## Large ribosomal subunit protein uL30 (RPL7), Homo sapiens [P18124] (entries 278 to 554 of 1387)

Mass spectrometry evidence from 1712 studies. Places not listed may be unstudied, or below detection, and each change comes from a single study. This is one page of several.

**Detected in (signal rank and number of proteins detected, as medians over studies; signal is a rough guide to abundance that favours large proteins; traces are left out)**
neural progenitor cells — rank 140 of 4000 (6 studies, 22 to 1200)
HD-MB03 cells — rank 140 of 4300 (2 studies, 84 to 200)
THP-1 cells — rank 150 of 4400 (20 studies, middle half 98 to 230)
MCF10A cells — rank 130 of 3400 (11 studies, middle half 88 to 160)
MFM223 and MDA-MB-231 cells — rank 180 of 6900 (1 study)
mobilized peripheral blood CD34+ cells — rank 200 of 8300 (1 study)
LX-2 cells — rank 190 of 7300 (2 studies, 180 to 200)
osteoblasts — rank 190 of 7100 (1 study)
HPDE cells — rank 110 of 2500 (1 study)
NCI-H660 cells — rank 220 of 9500 (1 study)
UT-7 cells — rank 170 of 5900 (1 study)
myotubes — rank 110 of 2500 (3 studies, 72 to 150)
U251 cells — rank 170 of 5400 (3 studies, 120 to 230)
SUP-T1 cells — rank 120 of 2700 (2 studies, 100 to 130)
leukemic stem/progenitor cells — rank 200 of 7800 (1 study)
diffuse intrinsic pontine glioma cells — rank 120 of 2600 (1 study)
liver sinusoidal endothelial cells — rank 190 of 6800 (1 study)
ECRF24 cells — rank 130 of 3300 (1 study)
OMM2.5 cells — rank 130 of 3400 (1 study)
lentoid bodies — rank 210 of 8700 (1 study)
induced regulatory T cells — rank 140 of 3500 (1 study)
PEO1 cells — rank 180 of 6300 (1 study)
MDA-MB-468 cells — rank 170 of 5600 (5 studies, 120 to 200)
SK-N-SH cells (Homo sapiens with West Nile virus) — rank 130 of 3200 (1 study)
GAMG cells — rank 190 of 7000 (2 studies, 180 to 210)
breast tumor — rank 130 of 3200 (9 studies, middle half 82 to 280)
conventional CD4+ T cells — rank 130 of 3000 (1 study)
MDA-MB-231 cells — rank 150 of 4100 (40 studies, middle half 120 to 230)
CD3+ T cells — rank 130 of 3100 (1 study)
CD4+CCR6+ T cells — rank 160 of 5000 (1 study)
intermediate monocytes — rank 150 of 4100 (1 study)
ovarian clear cell carcinoma cells — rank 180 of 6100 (1 study)
Hep3B2.1-7 cells — rank 190 of 6600 (1 study)
Kasumi-1 cells — rank 160 of 4500 (3 studies, 87 to 280)
peripheral blood leukemia cells — rank 180 of 5600 (3 studies, 170 to 180)
HPNE cells — rank 120 of 2600 (2 studies, 86 to 150)
HL-60 cells — rank 160 of 4600 (6 studies, 83 to 350)
choroid plexus organoids — rank 190 of 6300 (1 study)
P12-ICHIKAWA cells — rank 140 of 3300 (1 study)
MCF7 cells — rank 150 of 4100 (38 studies, middle half 120 to 260)
cardiac endothelial cells — rank 220 of 8400 (1 study)
HLE-B3 cells — rank 160 of 4600 (1 study)
RPTEC/TERT1 cells — rank 140 of 3300 (2 studies, 100 to 170)
OE33 cells — rank 160 of 4600 (2 studies, 150 to 170)
iPSC-derived myoblasts — rank 180 of 5700 (1 study)
MEG-01 cells — rank 200 of 7300 (2 studies, 150 to 260)
KURAMOCHI cells — rank 170 of 5100 (1 study)
ML-2 cells — rank 180 of 5800 (1 study)
Purkinje cells — rank 140 of 3400 (1 study)
SK-N-SH cells (Homo sapiens with Japanese encephalitis virus) — rank 140 of 3200 (1 study)
786-O cells — rank 97 of 1600 (3 studies, 61 to 400)
RS4;11 cells — rank 180 of 5800 (1 study)
T-ALL cells — rank 170 of 4800 (2 studies, 110 to 220)
SaOS-2 cells — rank 180 of 5400 (2 studies, 150 to 200)
HepG2 cells — rank 180 of 5700 (22 studies, middle half 92 to 300)
dermal fibroblasts — rank 180 of 5300 (10 studies, middle half 120 to 240)
peripheral blood leukocytes — rank 160 of 4100 (1 study)
astrocytes (Homo sapiens with Severe acute respiratory syndrome coronavirus 2) — rank 180 of 5600 (1 study)
SNU-423 cells — rank 200 of 6600 (1 study)
SK-N-SH cells — rank 140 of 3300 (1 study)
podocytes — rank 130 of 2700 (2 studies, 120 to 130)
thyroid gland — rank 160 of 4000 (3 studies, 150 to 740)
low-grade serous ovarian carcinoma cell lines — rank 180 of 5500 (1 study)
T24 cells — rank 160 of 4400 (4 studies, 98 to 480)
C1R cells — rank 120 of 2200 (1 study)
MAST109 cells — rank 230 of 8700 (1 study)
peripheral blood AML blasts — rank 180 of 5500 (1 study)
brainstem organoids — rank 140 of 3000 (1 study)
hTERT RPE-1 cells — rank 210 of 7100 (3 studies, 110 to 350)
Expi293F cells — rank 140 of 3400 (1 study)
aortic endothelial cells — rank 200 of 6100 (2 studies, 150 to 240)
giant cell tumor of bone cells — rank 210 of 7000 (1 study)
pericytes (Homo sapiens with Human immunodeficiency virus 1 with Severe acute respiratory syndrome coronavirus 2) — rank 200 of 6500 (1 study)
RPE1 cells — rank 140 of 3000 (6 studies, 51 to 300)
A375R cells — rank 190 of 5600 (1 study)
Ishikawa cells — rank 180 of 5400 (2 studies, 130 to 230)
Ewing sarcoma xenograft tumors (Homo sapiens with Mus musculus) — rank 190 of 5600 (1 study)
AML cells — rank 190 of 5800 (4 studies, 66 to 400)
articular chondrocytes — rank 160 of 4000 (2 studies, 130 to 190)
colorectal cancer organoids — rank 200 of 6200 (3 studies, 38 to 310)
HGEK-16 gingival keratinocytes — rank 140 of 3100 (1 study)
EBC-1 cells — rank 220 of 7100 (1 study)
SK-N-SH cells (Homo sapiens with Severe acute respiratory syndrome coronavirus 2) — rank 180 of 4600 (1 study)
vertebra bone marrow — rank 190 of 5400 (1 study)
iPSC-derived podocytes — rank 150 of 3400 (1 study)
SUIT-2 cells — rank 120 of 2300 (2 studies, 100 to 140)
naive B cells — rank 150 of 3300 (2 studies, 140 to 160)
MM6 cells — rank 200 of 5900 (1 study)
cancer cell lines — rank 220 of 6900 (2 studies, 170 to 260)
intervertebral disc (Homo sapiens with Mycobacterium tuberculosis) — rank 97 of 1400 (1 study)
Ewing sarcoma cells — rank 220 of 7300 (1 study)
metastatic pancreatic ductal adenocarcinoma tumor — rank 220 of 7000 (1 study)
pericytes (Homo sapiens with Severe acute respiratory syndrome coronavirus 2) — rank 210 of 6500 (1 study)
ovarian carcinoma — rank 170 of 4400 (1 study)
UMRC-2 cells — rank 130 of 2400 (1 study)
Caco-2 cells (Homo sapiens with Severe acute respiratory syndrome coronavirus 2) — rank 190 of 5100 (4 studies, 68 to 420)
AMO-1 cells — rank 170 of 3900 (2 studies, 140 to 190)
memory T cells — rank 200 of 5500 (1 study)
Mast97 cells — rank 250 of 8700 (1 study)
HaCaT cells — rank 130 of 2300 (10 studies, middle half 94 to 210)
osteosarcoma cells — rank 220 of 7100 (1 study)
KM12L4a cells — rank 200 of 5600 (1 study)
astrocytes — rank 170 of 4000 (3 studies, 160 to 250)
A-498 cells — rank 190 of 5300 (2 studies, 120 to 270)
U2OS cells — rank 190 of 4800 (20 studies, middle half 120 to 260)
hepatic stellate cells — rank 220 of 6400 (1 study)
iPSC-derived cardiomyocytes — rank 180 of 4600 (8 studies, middle half 120 to 220)
MDA-MB-231-LM2 cells — rank 200 of 5600 (1 study)
differentiated SH-SY5Y cells — rank 98 of 1300 (1 study)
stem cell-derived cerebral organoids — rank 200 of 5600 (1 study)
22Rv1 cells — rank 190 of 5100 (9 studies, middle half 120 to 240)
kidney tubular epithelial cells — rank 260 of 9200 (1 study)
HSB-2 cells — rank 160 of 3300 (1 study)
A549 cells (Homo sapiens with Severe acute respiratory syndrome coronavirus 2) — rank 170 of 4100 (4 studies, 130 to 780)
UM-UC-3 cells — rank 180 of 4100 (2 studies, 130 to 220)
H292 cells — rank 110 of 1700 (1 study)
blastocyst — rank 210 of 5800 (1 study)
melanoma tumor — rank 140 of 2700 (1 study)
MRC-5 cells — rank 160 of 3500 (3 studies, 110 to 390)
H441 cells — rank 240 of 7600 (3 studies, 110 to 390)
HPAF-II cells — rank 140 of 2700 (3 studies, 100 to 280)
KGN cells — rank 180 of 4100 (3 studies, 170 to 200)
cultured breast cell line — rank 230 of 6900 (1 study)
RH36 cells — rank 180 of 4300 (1 study)
lung tumor — rank 190 of 4700 (5 studies, 68 to 910)
exocrine pancreas parenchyma — rank 140 of 2500 (1 study)
MKL-1 cells (Homo sapiens with Merkel cell polyomavirus) — rank 170 of 3900 (1 study)
A673 cells — rank 210 of 5900 (2 studies, 140 to 290)
pancreatic neuroendocrine neoplasm — rank 230 of 7000 (1 study)
HEL cells — rank 210 of 5500 (1 study)
HPB-ALL cells — rank 160 of 3200 (1 study)
PL-21 cells — rank 210 of 5700 (1 study)
KBM-7 cells — rank 240 of 7500 (1 study)
A549 cells (Homo sapiens with Human adenovirus C serotype 5) — rank 210 of 5600 (1 study)
gingival epithelial cells — rank 95 of 1100 (1 study)
ventricular zone — rank 140 of 2600 (1 study)
PC-3 cells — rank 220 of 5800 (10 studies, middle half 160 to 260)
placenta barrier model — rank 240 of 7000 (1 study)
CD4+ CAR-T cells — rank 200 of 5100 (1 study)
Mono-Mac-6 cells — rank 220 of 6000 (1 study)
ME-1 cells — rank 220 of 5800 (1 study)
intrahepatic cholangiocarcinoma cell lines — rank 150 of 2700 (1 study)
astrocytes (Homo sapiens with Human immunodeficiency virus 1 with Severe acute respiratory syndrome coronavirus 2) — rank 210 of 5600 (1 study)
cerebral organoids — rank 210 of 5400 (9 studies, middle half 120 to 300)
HMC3 cells — rank 260 of 8100 (2 studies, 130 to 390)
HSMM-C3 cells — rank 180 of 4100 (1 study)
embryo — rank 99 of 1200 (1 study)
MO3.13 cells — rank 120 of 1800 (4 studies, 81 to 230)
NCI-H1650 cells — rank 170 of 3300 (1 study)
MCF7 and T47D cells — rank 250 of 7400 (1 study)
SCaBER cells — rank 210 of 5400 (1 study)
HGEK-16 gingival keratinocytes (Homo sapiens with Aggregatibacter aphrophilus) — rank 170 of 3300 (1 study)
brain organoids (Homo sapiens with Oropouche virus) — rank 210 of 5200 (1 study)
Hs 578T cells — rank 220 of 5600 (2 studies, 180 to 260)
WM-266-4 cells — rank 140 of 2500 (1 study)
NT2 cells — rank 230 of 6100 (2 studies, 45 to 410)
regulatory T cells — rank 160 of 3100 (1 study)
pelvis — rank 220 of 5400 (1 study)
UPMD2 cells — rank 160 of 3200 (1 study)
ascending colon — rank 140 of 2300 (1 study)
HGEK-16 gingival keratinocytes (Homo sapiens with Aggregatibacter aphrophilus with Aggregatibacter actinomycetemcomitans) — rank 170 of 3300 (1 study)
CD34+ bone marrow cells — rank 190 of 4100 (1 study)
granulosa cells — rank 190 of 4000 (4 studies, 160 to 250)
CD34+ hematopoietic stem/progenitor cells — rank 250 of 7000 (1 study)
BT-20 cells — rank 230 of 6000 (2 studies, 98 to 370)
differentiated neurons — rank 170 of 3200 (1 study)
HPAC cells — rank 150 of 2400 (3 studies, 120 to 200)
KMS-34 cells — rank 200 of 4700 (1 study)
organotypic epidermis — rank 250 of 6700 (1 study)
DKFZ-BT40 cells — rank 230 of 5600 (1 study)
SW1463 cells — rank 280 of 8600 (1 study)
SK-BR-3 cells — rank 220 of 5600 (3 studies, 200 to 310)
epidermis — rank 130 of 1900 (5 studies, 87 to 480)
cartilage chondrocytes — rank 170 of 3100 (1 study)
SU-DIPGXIII cells — rank 160 of 2600 (1 study)
bone marrow-derived mesenchymal stromal cells — rank 78 of 650 (1 study)
HaCaT cells (Homo sapiens with Human alphaherpesvirus 1) — rank 230 of 5800 (1 study)
skin fibroblasts — rank 200 of 4100 (9 studies, middle half 89 to 210)
liver microtissues — rank 110 of 1300 (1 study)
low-density neutrophils — rank 180 of 3200 (1 study)
Caki-2 cells — rank 140 of 2100 (2 studies, 130 to 150)
PEER cells — rank 180 of 3400 (1 study)
alveolar type 2 epithelial cells — rank 160 of 2600 (1 study)
AsPC-1 cells — rank 200 of 4000 (3 studies, 160 to 210)
AC16 cells (Homo sapiens with Severe acute respiratory syndrome coronavirus 2) — rank 200 of 4400 (1 study)
liver metastasis — rank 260 of 7000 (1 study)
breast cell lines — rank 150 of 2300 (1 study)
HFFF-TERT fibroblasts (Homo sapiens with Vaccinia virus) — rank 260 of 6900 (2 studies, 170 to 360)
dermal lymphatic endothelial cells — rank 220 of 4600 (1 study)
Panc 10.05 cells — rank 230 of 5500 (1 study)
pancreatic ductal adenocarcinoma xenograft (Homo sapiens with Mus musculus) — rank 170 of 2800 (1 study)
spleen — rank 180 of 3200 (1 study)
Hs 766T cells — rank 160 of 2400 (2 studies, 150 to 160)
glioblastoma stem cells — rank 170 of 2900 (2 studies, 160 to 180)
QH cells — rank 190 of 3500 (1 study)
BPH1 cells — rank 130 of 1600 (1 study)
SiHa cells (Homo sapiens with Human papillomavirus type 16) — rank 200 of 3900 (1 study)
HCT-15 cells — rank 250 of 5900 (2 studies, 59 to 440)
CHLA-266 cells — rank 170 of 2700 (1 study)
BT-474 cells — rank 250 of 5800 (4 studies, 53 to 360)
B-ALL cells — rank 140 of 1800 (1 study)
lung alveoli — rank 130 of 1700 (1 study)
SEM cells — rank 290 of 8100 (1 study)
valve interstitial cells — rank 280 of 7600 (1 study)
T47D cells — rank 210 of 4300 (8 studies, middle half 130 to 230)
GP2d cells — rank 260 of 6200 (1 study)
cortical organoids — rank 230 of 4800 (5 studies, 130 to 860)
SNU-387 cells — rank 260 of 6300 (2 studies, 100 to 420)
mature scar — rank 120 of 1400 (1 study)
esophageal epithelium — rank 160 of 2500 (1 study)
Huh7 cells (Homo sapiens with Zika virus) — rank 140 of 1800 (1 study)
LM3 cells — rank 240 of 5300 (1 study)
NB4 cells — rank 230 of 4900 (2 studies, 180 to 280)
olfactory mucosa — rank 190 of 3300 (1 study)
skin tumor — rank 200 of 3500 (2 studies, 160 to 230)
iPSC-derived neuronal cells — rank 290 of 7600 (1 study)
iPSC-derived macrophages — rank 230 of 4500 (4 studies, 170 to 450)
stem cell-derived cardiomyocyte aggregates — rank 210 of 4000 (1 study)
melanoma — rank 290 of 7300 (3 studies, 110 to 340)
SW480 and SW620 cells — rank 210 of 3700 (1 study)
HFFF2 cells (Homo sapiens with Human betaherpesvirus 5) — rank 280 of 6800 (1 study)
bone marrow mesenchymal stromal cells — rank 240 of 4800 (2 studies, 230 to 250)
THP-1 macrophages — rank 190 of 3200 (11 studies, middle half 170 to 230)
HFFF-TERT fibroblasts — rank 280 of 6900 (2 studies, 170 to 390)
LNCaP-abl cells — rank 150 of 1900 (1 study)
triple-negative breast cancer cells — rank 160 of 2300 (1 study)
foreskin fibroblasts — rank 190 of 3000 (3 studies, 120 to 1100)
tumor — rank 270 of 6200 (1 study)
monocytes (Homo sapiens with Zika virus) — rank 180 of 2800 (1 study)
luminal progenitor cells — rank 260 of 5800 (1 study)
bone marrow mesenchymal progenitor cells — rank 200 of 3500 (1 study)
bone marrow leukemic blasts — rank 160 of 2200 (1 study)
iPSC-derived neural cells — rank 320 of 8300 (1 study)
cortical plate — rank 180 of 2600 (1 study)
myoblasts — rank 180 of 2700 (2 studies, 99 to 270)
bronchial epithelial cells (Homo sapiens with Severe acute respiratory syndrome-related coronavirus) — rank 260 of 5400 (1 study)
HCC38 cells — rank 110 of 960 (1 study)
LGG275 astrocytoma cells — rank 260 of 5300 (1 study)
bronchial epithelial cells (Homo sapiens with Severe acute respiratory syndrome coronavirus 2) — rank 260 of 5400 (1 study)
trophectoderm stem cells — rank 200 of 3000 (1 study)
BT-549 cells — rank 280 of 5900 (4 studies, 170 to 560)
HGEK-16 gingival keratinocytes (Homo sapiens with Aggregatibacter actinomycetemcomitans) — rank 210 of 3300 (1 study)
honeycomb cyst airway — rank 220 of 3500 (1 study)
craniopharyngioma — rank 220 of 3600 (1 study)
92-1 cells — rank 200 of 2900 (1 study)
Capan-2 cells — rank 180 of 2400 (3 studies, 150 to 190)
C-28/I2 cells — rank 230 of 3800 (1 study)
RPMI-8226 cells — rank 260 of 4900 (3 studies, 94 to 870)
maternal-fetal contact region — rank 130 of 1200 (1 study)
C-33 A cells — rank 140 of 1400 (1 study)
bladder cancer cell lines — rank 260 of 4900 (1 study)
colorectal tumor — rank 240 of 4000 (5 studies, 120 to 480)
colon organoids — rank 220 of 3300 (3 studies, 73 to 250)
CFPAC-1 cells — rank 180 of 2200 (2 studies, 160 to 190)
retinal pigment epithelium — rank 320 of 7100 (1 study)
cardiac fibroblasts — rank 210 of 3200 (2 studies, 200 to 220)
macrophages — rank 230 of 3600 (2 studies, 160 to 290)
patient-derived glioblastoma cells — rank 240 of 4100 (1 study)
H1792 cells — rank 200 of 2900 (1 study)
jejunal mucosa — rank 310 of 6400 (1 study)
fibroblasts (Homo sapiens with Human betaherpesvirus 5) — rank 320 of 6900 (1 study)
HCC1937 cells — rank 250 of 4100 (1 study)
451Lu cells — rank 240 of 4000 (1 study)
NCI-H929 cells — rank 360 of 8500 (1 study)
HK-2 cells (Homo sapiens with Severe acute respiratory syndrome coronavirus 2) — rank 260 of 4300 (1 study)
pluripotent stem cell-derived neurons — rank 250 of 4100 (1 study)
TEX cells — rank 320 of 6800 (1 study)
bone marrow plasma cells — rank 280 of 4900 (2 studies, 260 to 290)
NCI-H292 cells — rank 180 of 2000 (1 study)
bone marrow reticulocytes — rank 160 of 1700 (1 study)
bone marrow stromal cells — rank 210 of 2800 (2 studies, 110 to 310)
hESC-derived organoids — rank 330 of 7200 (1 study)
myoblasts (Homo sapiens with Zika virus) — rank 230 of 3300 (1 study)
vertebra — rank 300 of 5700 (1 study)
pancreatic ductal adenocarcinoma cells — rank 150 of 1400 (1 study)
LM2 cells — rank 350 of 7400 (1 study)
breast lobules — rank 120 of 900 (1 study)